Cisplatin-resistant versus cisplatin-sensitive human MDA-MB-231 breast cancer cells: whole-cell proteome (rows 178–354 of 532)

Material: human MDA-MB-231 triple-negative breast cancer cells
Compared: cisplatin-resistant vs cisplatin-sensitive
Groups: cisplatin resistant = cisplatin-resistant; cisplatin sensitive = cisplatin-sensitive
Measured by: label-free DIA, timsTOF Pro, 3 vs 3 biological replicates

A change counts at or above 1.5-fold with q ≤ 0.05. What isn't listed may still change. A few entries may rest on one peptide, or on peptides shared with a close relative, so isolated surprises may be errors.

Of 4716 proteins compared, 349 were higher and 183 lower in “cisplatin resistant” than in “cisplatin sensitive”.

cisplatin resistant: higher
RNF215 – RING finger protein 215; 2.1x, 3/3 agree, q=0.001
SARAF – Store-operated calcium entry-associated regulatory factor; 2.1x, 3/3 agree, q=0.02
HGSNAT – Heparan-alpha-glucosaminide N-acetyltransferase; 2.1x, 3/3 agree, q=0.0002
UBL7 – Ubiquitin-like protein 7; 2x, 3/3 agree, q=0.008
DET1 – DET1 homolog; 2x, 3/3 agree, q=0.0008
ZFAND3 – AN1-type zinc finger protein 3; 2x, 3/3 agree, q=0.003
PMS2P1 – Putative postmeiotic segregation increased 2-like protein 1; 2x, 3/3 agree, q=1e-05
PLPP3 – Phospholipid phosphatase 3; 2x, 3/3 agree, q=1e-05
ECD – Protein ecdysoneless homolog; 2x, 3/3 agree, q=0.003
TAP2 – Antigen peptide transporter 2; 2x, 3/3 agree, q=2e-05
CAPN6 – Calpain-6; 2x, 3/3 agree, q=5e-06
C4A – Complement C4-A; 2x, 3/3 agree, q=1e-05
ACSS2 – Acetyl-coenzyme A synthetase, cytoplasmic; 2x, 3/3 agree, q=0.0001
MLF2 – Myeloid leukemia factor 2; 2x, 3/3 agree, q=0.002
TMPRSS7 – Transmembrane protease serine 7; 2x, 3/3 agree, q=0.0003
NSDHL – Sterol-4-alpha-carboxylate 3-dehydrogenase, decarboxylating; 2x, 3/3 agree, q=0.002
TM9SF1 – Transmembrane 9 superfamily member 1; 2x, 3/3 agree, q=2e-05
ADPRS – ADP-ribosylhydrolase ARH3; 2x, 3/3 agree, q=0.02
FOLH1/FOLH1B – Glutamate carboxypeptidase 2; 2x, 3/3 agree, q=0.001
NPM3 – Nucleoplasmin-3; 2x, 3/3 agree, q=0.03
FARP2 – FERM, ARHGEF and pleckstrin domain-containing protein 2; 2x, 3/3 agree, q=0.003
SOX9 – Transcription factor SOX-9; 2x, 3/3 agree, q=0.001
THBS1 – Thrombospondin-1; 1.9x, 3/3 agree, q=0.0007
FBXO7 – F-box only protein 7; 1.9x, 3/3 agree, q=0.02
CASP1 – Caspase-1; 1.9x, 3/3 agree, q=9e-06
SULT2B1 – Sulfotransferase 2B1; 1.9x, 3/3 agree, q=4e-06
APP – Amyloid-beta precursor protein; 1.9x, 3/3 agree, q=4e-05
NAALAD2 – N-acetylated-alpha-linked acidic dipeptidase 2; 1.9x, 3/3 agree, q=0.02
RNF114 – E3 ubiquitin-protein ligase RNF114; 1.9x, 3/3 agree, q=0.005
LRPAP1 – Alpha-2-macroglobulin receptor-associated protein; 1.9x, 3/3 agree, q=0.0009
CYGB – Cytoglobin; 1.9x, 3/3 agree, q=2e-05
MOV10 – Helicase MOV-10; 1.9x, 3/3 agree, q=0.002
CCND2 – G1/S-specific cyclin-D2; 1.9x, 3/3 agree, q=0.002
BGN – Biglycan; 1.9x, 3/3 agree, q=0.0001
ADO – 2-aminoethanethiol dioxygenase; 1.9x, 3/3 agree, q=0.0005
KIF22 – Kinesin-like protein KIF22; 1.9x, 3/3 agree, q=7e-05
NFATC4 – Nuclear factor of activated T-cells, cytoplasmic 4; 1.9x, 3/3 agree, q=7e-06
LGALS8 – Galectin-8; 1.9x, 3/3 agree, q=0.001
DAAM1 – Disheveled-associated activator of morphogenesis 1; 1.9x, 3/3 agree, q=0.01
ALG13 – UDP-N-acetylglucosamine transferase subunit ALG13; 1.9x, 3/3 agree, q=2e-05
JAKMIP3 – Janus kinase and microtubule-interacting protein 3; 1.9x, 3/3 agree, q=0.0003
MGAT2 – Alpha-1,6-mannosyl-glycoprotein 2-beta-N-acetylglucosaminyltransferase; 1.9x, 3/3 agree, q=0.002
GALNT2 – Polypeptide N-acetylgalactosaminyltransferase 2; 1.9x, 3/3 agree, q=5e-06
CENPF – Centromere protein F; 1.9x, 3/3 agree, q=0.02
GET3 – ATPase GET3; 1.9x, 3/3 agree, q=6e-06
RABEPK – Rab9 effector protein with kelch motifs; 1.9x, 3/3 agree, q=0.003
DDAH2 – Putative hydrolase DDAH2; 1.9x, 3/3 agree, q=0.005
DDR2 – Discoidin domain-containing receptor 2; 1.9x, 3/3 agree, q=2e-05
CENPE – Centromere-associated protein E; 1.9x, 3/3 agree, q=0.006
KIFC1 – Kinesin-like protein KIFC1; 1.9x, 3/3 agree, q=2e-05
PCDHGC3 – Protocadherin gamma-C3; 1.8x, 3/3 agree, q=0.001
MGAT5 – Alpha-1,6-mannosylglycoprotein 6-beta-N-acetylglucosaminyltransferase A; 1.8x, 3/3 agree, q=0.02
SDC4 – Syndecan-4; 1.8x, 3/3 agree, q=0.0009
RRM2 – Ribonucleoside-diphosphate reductase subunit M2; 1.8x, 3/3 agree, q=2e-05
L1CAM – Neural cell adhesion molecule L1; 1.8x, 3/3 agree, q=0.0001
SLC44A1 – Choline transporter-like protein 1; 1.8x, 3/3 agree, q=0.007
CMBL – Carboxymethylenebutenolidase homolog; 1.8x, 3/3 agree, q=0.0003
UBXN2B – UBX domain-containing protein 2B; 1.8x, 3/3 agree, q=0.003
GABARAPL1 – Gamma-aminobutyric acid receptor-associated protein-like 1; 1.8x, 3/3 agree, q=0.006
CC2D1B – Coiled-coil and C2 domain-containing protein 1B; 1.8x, 3/3 agree, q=0.008
NPEPL1 – Probable aminopeptidase NPEPL1; 1.8x, 3/3 agree, q=0.0002
NFIA – Nuclear factor 1 A-type; 1.8x, 3/3 agree, q=0.0005
PHLDA3 – Pleckstrin homology-like domain family A member 3; 1.8x, 3/3 agree, q=0.005
AURKA – Aurora kinase A; 1.8x, 3/3 agree, q=0.0003
AS3MT – Arsenite methyltransferase; 1.8x, 3/3 agree, q=0.006
UNC5B – Netrin receptor UNC5B; 1.8x, 3/3 agree, q=0.003
UGT1A9/UGT1A6/UGT1A1/… – UDP-glucuronosyltransferase 1A9; 1.8x, 3/3 agree, q=2e-05
CCND3 – G1/S-specific cyclin-D3; 1.8x, 3/3 agree, q=0.01
NCSTN – Nicastrin; 1.8x, 3/3 agree, q=0.0009
TAP1 – Antigen peptide transporter 1; 1.8x, 3/3 agree, q=0.005
LAMTOR2 – Ragulator complex protein LAMTOR2; 1.8x, 3/3 agree, q=8e-05
TPX2 – Targeting protein for Xklp2; 1.8x, 3/3 agree, q=0.001
SRXN1 – Sulfiredoxin-1; 1.8x, 3/3 agree, q=0.0007
SIDT2 – SID1 transmembrane family member 2; 1.8x, 3/3 agree, q=0.009
SH3BGRL – Adapter SH3BGRL; 1.8x, 3/3 agree, q=0.0004
IL1RAP – Interleukin-1 receptor accessory protein; 1.8x, 3/3 agree, q=0.002
ARL8B – ADP-ribosylation factor-like protein 8B; 1.8x, 3/3 agree, q=2e-05
LRRC58 – Leucine-rich repeat-containing protein 58; 1.8x, 3/3 agree, q=0.003
PRKAR1A – cAMP-dependent protein kinase type I-alpha regulatory subunit; 1.8x, 3/3 agree, q=2e-05
ACAA2 – 3-ketoacyl-CoA thiolase, mitochondrial; 1.8x, 3/3 agree, q=1e-05
MAP2K4 – Dual specificity mitogen-activated protein kinase kinase 4; 1.8x, 3/3 agree, q=0.002
INCENP – Inner centromere protein; 1.8x, 3/3 agree, q=0.003
OGFOD1 – Prolyl 3-hydroxylase OGFOD1; 1.8x, 3/3 agree, q=0.01
PRPS2 – Ribose-phosphate pyrophosphokinase 2; 1.8x, 3/3 agree, q=3e-05
ASB6 – Ankyrin repeat and SOCS box protein 6; 1.7x, 2/2 agree, q=0.001
NHLRC1 – E3 ubiquitin-protein ligase NHLRC1; 1.7x, 3/3 agree, q=0.003
RAB6D/RAB6C – Ras-related protein Rab-6D; 1.7x, 3/3 agree, q=0.0002
FBXL20 – F-box/LRR-repeat protein 20; 1.7x, 3/3 agree, q=0.02

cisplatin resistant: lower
DDX54 – ATP-dependent RNA helicase DDX54; 1.7x, 3/3 agree, q=5e-05
ZNHIT3 – Zinc finger HIT domain-containing protein 3; 1.7x, 3/3 agree, q=0.02
PUS1 – Pseudouridylate synthase 1 homolog; 1.7x, 3/3 agree, q=4e-05
DCUN1D5 – DCN1-like protein 5; 1.7x, 3/3 agree, q=0.006
MYO7A – Unconventional myosin-VIIa; 1.7x, 3/3 agree, q=0.0006
MYADM – Myeloid-associated differentiation marker; 1.7x, 3/3 agree, q=4e-05
CIT – Citron Rho-interacting kinase; 1.7x, 3/3 agree, q=0.0003
MYCBP – c-Myc-binding protein; 1.7x, 3/3 agree, q=0.002
B4GALT1 – Beta-1,4-galactosyltransferase 1; 1.7x, 3/3 agree, q=0.002
PDCD2 – Programmed cell death protein 2; 1.7x, 3/3 agree, q=0.001
SERPINE1 – Plasminogen activator inhibitor 1; 1.7x, 3/3 agree, q=0.04
CFAP418 – Cilia- and flagella-associated protein 418; 1.7x, 3/3 agree, q=0.02
RAPH1 – Ras-associated and pleckstrin homology domains-containing protein 1; 1.7x, 3/3 agree, q=0.0008
CHMP2B – Charged multivesicular body protein 2b; 1.7x, 3/3 agree, q=0.0005
PTRHD1 – Putative peptidyl-tRNA hydrolase PTRHD1; 1.7x, 3/3 agree, q=0.002
ARL6IP5 – PRA1 family protein 3; 1.7x, 3/3 agree, q=7e-05
RTCA – RNA 3'-terminal phosphate cyclase; 1.7x, 3/3 agree, q=0.02
SRSF9 – Serine/arginine-rich splicing factor 9; 1.7x, 3/3 agree, q=7e-05
RAB35 – Ras-related protein Rab-35; 1.7x, 3/3 agree, q=0.0002
RAB17 – Ras-related protein Rab-17; 1.7x, 3/3 agree, q=0.002
NKRF – NF-kappa-B-repressing factor; 1.7x, 3/3 agree, q=0.002
RBM3 – RNA-binding protein 3; 1.6x, 3/3 agree, q=0.002
SLBP – Histone RNA hairpin-binding protein; 1.6x, 3/3 agree, q=0.001
CLPTM1 – Putative lipid scramblase CLPTM1; 1.6x, 3/3 agree, q=0.0007
PGAM5 – Serine/threonine-protein phosphatase PGAM5, mitochondrial; 1.6x, 3/3 agree, q=0.0001
PDAP1 – 28 kDa heat- and acid-stable phosphoprotein; 1.6x, 3/3 agree, q=2e-05
VKORC1L1 – Vitamin K epoxide reductase complex subunit 1-like protein 1; 1.6x, 3/3 agree, q=0.0003
CAMSAP2 – Calmodulin-regulated spectrin-associated protein 2; 1.6x, 3/3 agree, q=0.01
ACADS – Short-chain specific acyl-CoA dehydrogenase, mitochondrial; 1.6x, 3/3 agree, q=2e-05
EEF1A2 – Elongation factor 1-alpha 2; 1.6x, 3/3 agree, q=0.005
SLC25A13 – Electrogenic aspartate/glutamate antiporter SLC25A13, mitochondrial; 1.6x, 3/3 agree, q=0.0001
ENOPH1 – Enolase-phosphatase E1; 1.6x, 3/3 agree, q=9e-05
CNOT8 – CCR4-NOT transcription complex subunit 8; 1.6x, 3/3 agree, q=0.002
COX6B1 – Cytochrome c oxidase subunit 6B1; 1.6x, 3/3 agree, q=2e-05
FAM107B – Protein FAM107B; 1.6x, 3/3 agree, q=0.003
HMGA2 – High mobility group protein HMGI-C; 1.6x, 3/3 agree, q=0.0003
CNOT11 – CCR4-NOT transcription complex subunit 11; 1.6x, 3/3 agree, q=0.03
AGAP1 – Arf-GAP with GTPase, ANK repeat and PH domain-containing protein 1; 1.6x, 3/3 agree, q=0.006
PPIC – Peptidyl-prolyl cis-trans isomerase C; 1.6x, 3/3 agree, q=1e-05
GMDS – GDP-mannose 4,6 dehydratase; 1.6x, 3/3 agree, q=0.0002
TARS2 – Threonine--tRNA ligase, mitochondrial; 1.6x, 3/3 agree, q=0.002
HAS1 – Hyaluronan synthase 1; 1.6x, 3/3 agree, q=0.0001
FOSL2 – Fos-related antigen 2; 1.6x, 3/3 agree, q=0.004
DDX56 – Probable ATP-dependent RNA helicase DDX56; 1.6x, 3/3 agree, q=0.0002
AEBP2 – Zinc finger protein AEBP2; 1.6x, 3/3 agree, q=0.009
DNTTIP2 – Deoxynucleotidyltransferase terminal-interacting protein 2; 1.6x, 3/3 agree, q=0.0004
DNAJC19 – Mitochondrial import inner membrane translocase subunit TIM14; 1.6x, 3/3 agree, q=0.003
USP48 – Ubiquitin carboxyl-terminal hydrolase 48; 1.6x, 3/3 agree, q=0.002
TRIM56 – E3 ubiquitin-protein ligase TRIM56; 1.6x, 3/3 agree, q=0.01
UPP1 – Uridine phosphorylase 1; 1.6x, 3/3 agree, q=0.0005
AZGP1 – Zinc-alpha-2-glycoprotein; 1.6x, 3/3 agree, q=0.0004
CYTH3 – Cytohesin-3; 1.6x, 3/3 agree, q=0.006
HMCES – Abasic site processing protein HMCES; 1.6x, 3/3 agree, q=0.003
CFAP36 – Cilia- and flagella-associated protein 36; 1.6x, 3/3 agree, q=0.02
CPSF2 – Cleavage and polyadenylation specificity factor subunit 2; 1.6x, 3/3 agree, q=0.0006
ZNF706 – Zinc finger protein 706; 1.6x, 3/3 agree, q=0.0001
UTP14A – U3 small nucleolar RNA-associated protein 14 homolog A; 1.6x, 3/3 agree, q=0.0004
NUDT5 – ADP-sugar pyrophosphatase; 1.6x, 3/3 agree, q=0.01
RBM28 – RNA-binding protein 28; 1.6x, 3/3 agree, q=0.0001
PSAP – Prosaposin; 1.6x, 3/3 agree, q=0.0004
NDUFA3 – NADH dehydrogenase [ubiquinone] 1 alpha subcomplex subunit 3; 1.6x, 3/3 agree, q=0.001
ABHD5 – 1-acylglycerol-3-phosphate O-acyltransferase ABHD5; 1.6x, 3/3 agree, q=0.003
SNX17 – Sorting nexin-17; 1.6x, 3/3 agree, q=0.0003
PNO1 – RNA-binding protein PNO1; 1.6x, 3/3 agree, q=0.0002
RTL5 – Retrotransposon Gag-like protein 5; 1.6x, 3/3 agree, q=0.0002
TRIP6 – Thyroid receptor-interacting protein 6; 1.6x, 3/3 agree, q=0.0002
TIMM8B – Mitochondrial import inner membrane translocase subunit Tim8 B; 1.6x, 3/3 agree, q=7e-05
DCLK2 – Serine/threonine-protein kinase DCLK2; 1.6x, 2/2 agree, q=0.02
TES – Testin; 1.6x, 3/3 agree, q=0.005
FAM98B – Protein FAM98B; 1.6x, 3/3 agree, q=0.001
ACTG2 – Actin, gamma-enteric smooth muscle; 1.6x, 3/3 agree, q=0.03
MAN2B2 – Epididymis-specific alpha-mannosidase; 1.6x, 3/3 agree, q=0.003
TOR1B – Torsin-1B; 1.6x, 3/3 agree, q=0.01
SHMT2 – Serine hydroxymethyltransferase, mitochondrial; 1.6x, 3/3 agree, q=1e-05
HTRA1 – Serine protease HTRA1; 1.6x, 3/3 agree, q=0.0009
MACO1 – Macoilin; 1.6x, 3/3 agree, q=0.03
BUD31 – Protein BUD31 homolog; 1.6x, 3/3 agree, q=0.0001
DDX24 – ATP-dependent RNA helicase DDX24; 1.5x, 3/3 agree, q=0.006
DMRT3 – Doublesex- and mab-3-related transcription factor 3; 1.5x, 3/3 agree, q=0.007
COX7C – Cytochrome c oxidase subunit 7C, mitochondrial; 1.5x, 3/3 agree, q=0.001
RIOK3 – Serine/threonine-protein kinase RIO3; 1.5x, 3/3 agree, q=0.002
PHF23 – PHD finger protein 23; 1.5x, 3/3 agree, q=0.01
CKS2 – Cyclin-dependent kinases regulatory subunit 2; 1.5x, 3/3 agree, q=0.01
MRPL2 – Large ribosomal subunit protein uL2m; 1.5x, 3/3 agree, q=0.01
EPS8 – Epidermal growth factor receptor kinase substrate 8; 1.5x, 3/3 agree, q=0.0002
MRPS23 – Small ribosomal subunit protein mS23; 1.5x, 3/3 agree, q=0.0005
CPSF4 – Cleavage and polyadenylation specificity factor subunit 4; 1.5x, 3/3 agree, q=0.001
MRPL48 – Large ribosomal subunit protein mL48; 1.5x, 3/3 agree, q=0.008
PIK3CB – Phosphatidylinositol 4,5-bisphosphate 3-kinase catalytic subunit beta isoform; 1.5x, 3/3 agree, q=0.005